Title: PF3D7_0312500 (Major facilitator superfamily-related transporter, putative), Plasmodium falciparum

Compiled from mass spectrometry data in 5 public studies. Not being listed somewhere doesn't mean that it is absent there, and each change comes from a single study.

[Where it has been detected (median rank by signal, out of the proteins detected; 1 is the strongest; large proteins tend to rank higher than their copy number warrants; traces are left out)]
gametocytes | no. 1300 of 4300 (1 study)
cultured cells | no. 1400 of 3800 (2 studies, 1300 to 1500)
cultured cells (Plasmodium falciparum with Homo sapiens) | no. 1500 of 2500 (1 study)
asexual blood stage (Plasmodium falciparum with Homo sapiens) | no. 2400 of 5900 (1 study)

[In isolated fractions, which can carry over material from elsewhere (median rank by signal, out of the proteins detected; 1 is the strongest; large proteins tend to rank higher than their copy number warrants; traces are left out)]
gametocytes, 25-35% sucrose fraction | no. 150 of 1600 (1 study)
gametocytes, 35-45% sucrose fraction | no. 270 of 1700 (1 study)
gametocytes, 45-60% sucrose fraction | no. 470 of 1700 (1 study)